## Ighv1-4 (Immunoglobulin heavy variable 1-4), Mus musculus

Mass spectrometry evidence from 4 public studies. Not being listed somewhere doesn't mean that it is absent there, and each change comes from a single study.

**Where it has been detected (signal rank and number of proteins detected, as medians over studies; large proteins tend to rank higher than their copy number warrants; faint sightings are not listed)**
- blood plasma | no. 350 of 1100 (3 studies, 260 to 600)
- bloodstream-form parasites (Trypanosoma brucei brucei with Mus musculus) | no. 2400 of 5300 (1 study)

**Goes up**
- blood plasma of C57BL/6 (Black) mice | 12 days after Trypanosoma brucei brucei infection vs before infection, in control Black mice | 4.4-fold (n=3)
- blood plasma of haptoglobin-knockout mice | 12 days after Trypanosoma brucei brucei infection vs before infection, in haptoglobin-knockout mice | 12-fold (n=3)

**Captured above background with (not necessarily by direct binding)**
- immunoprecipitates from mouse hippocampus extract | anti-α5 IP vs anti-Gria2/3 control IP | 2.1-fold (n=4)